Title: Aspartyl protease family protein At5g10770 (At5g10770) in Arabidopsis thaliana

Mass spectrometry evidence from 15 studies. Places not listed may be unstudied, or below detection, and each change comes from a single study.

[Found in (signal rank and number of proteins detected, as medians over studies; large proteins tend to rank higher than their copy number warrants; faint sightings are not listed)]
* root  no. 2100 of 5700 (6 studies, 1500 to 3100)
* seedling  no. 2500 of 5600 (2 studies, 630 to 4300)
* leaf  no. 2200 of 4300 (1 study)
* whole plant  no. 2900 of 4600 (3 studies, 2600 to 6100)

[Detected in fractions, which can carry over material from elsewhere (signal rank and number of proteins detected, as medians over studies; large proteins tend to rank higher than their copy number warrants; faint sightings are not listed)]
* leaf apoplast, apoplastic fluid (Arabidopsis thaliana with Albugo laibachii)  no. 500 of 2000 (1 study)
* leaf apoplast, apoplastic fluid (Arabidopsis thaliana with Albugo candida)  no. 530 of 2000 (1 study)

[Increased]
* Arabidopsis thaliana Col-0 plants; nitrogen starvation vs control with nitrogen: 4.7-fold (n=4)
* Arabidopsis thaliana plants; nitrogen starvation vs control with nitrogen, in atg5 knockout: 9.7-fold (n=4)
* Arabidopsis thaliana plants; nitrogen starvation vs control with nitrogen, in atg7 knockout: 9.1-fold (n=4)
* Arabidopsis thaliana plants; nitrogen starvation vs control with nitrogen, in atg8 nine-gene mutant: 9.5-fold (n=4)

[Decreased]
* roots of 11-day-old Arabidopsis thaliana seedlings; 10 mM KNO3 vs 1 mM KNO3, in anac mutant: 2.3-fold (n=3)
* roots of 14-day-old Arabidopsis thaliana seedlings grown on MS Gelzan plates; proUBQ10::sfGFP-MfnG (OMY-producing) vs wild type: 2.2-fold (n=3)
* seeds of Arabidopsis thaliana accession Cvi-0 vs seeds of Arabidopsis thaliana accession Col-0; Cvi-0 vs Col-0, imbibed seeds, polysomal fraction: 3.8-fold (n=3)